Title: GHR1, LRR receptor-like serine/threonine-protein kinase GHR1 in Arabidopsis thaliana [C0LGQ9]

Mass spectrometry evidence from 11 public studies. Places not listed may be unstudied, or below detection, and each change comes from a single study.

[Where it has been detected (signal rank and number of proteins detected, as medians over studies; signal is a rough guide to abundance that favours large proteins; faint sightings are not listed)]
- whole plant: #2200 of 10000 (1 study)
- leaf epidermis: #2100 of 3700 (1 study)
- seedling: #2700 of 5400 (3 studies, 2700 to 3100)
- seed: #3400 of 7800 (1 study)
- root: #5000 of 7800 (2 studies, 4900 to 5100)

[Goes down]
- leaves of mature rosette of Arabidopsis thaliana | ciaf1-1 mutant vs wild type Col-0 | 1.3x (n=2)

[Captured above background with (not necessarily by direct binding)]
- anti-GFP pull-downs from nuclear extracts of induced inflorescences of Arabidopsis thaliana pSPL:SPL-GFP pAP1:AP1-GR ap1 cal plants at 9 days after induction vs nuclear extracts of induced inflorescences of Arabidopsis thaliana pSPL:SPL-GFP pAP1:AP1-GR ap1 cal plants at 9 days after induction | SPL-GFP anti-GFP pull-down vs input | 5.5x (n=4)
- streptavidin pull-downs from 5-day-old Arabidopsis thaliana whole seedlings | TurboID-YFP-LTI6b pull-down vs no-bait background control, in Col-0 | quantified only in Col-0 LTI6b bait (n=3)
- streptavidin pull-downs from biotin-treated Col-0 seedlings expressing TurboID-YFP-LTI6b vs streptavidin pull-downs from biotin-treated Col-0 seedlings without TurboID construct | TurboID-YFP-LTI6b pull-down vs untagged Col-0 background | quantified only in LTI6b in Col-0 (n=3)
- streptavidin pull-downs from biotin-treated rhm1-1 mutant seedlings expressing TurboID-YFP-LTI6b vs streptavidin pull-downs from biotin-treated rhm1-1 mutant seedlings without TurboID construct | TurboID-YFP-LTI6b pull-down vs untagged rhm1-1 background | quantified only in LTI6b in rhm1-1 (n=3)
- streptavidin pull-downs from 7-day-old Arabidopsis thaliana seedlings expressing TurboID-Venus-ROP6 vs streptavidin pull-downs from 7-day-old Arabidopsis thaliana seedlings expressing TurboID-YFP | TurboID-ROP6 pull-down vs TurboID-YFP alone, both IAA-treated | quantified only in ROP6 IAA (n=3)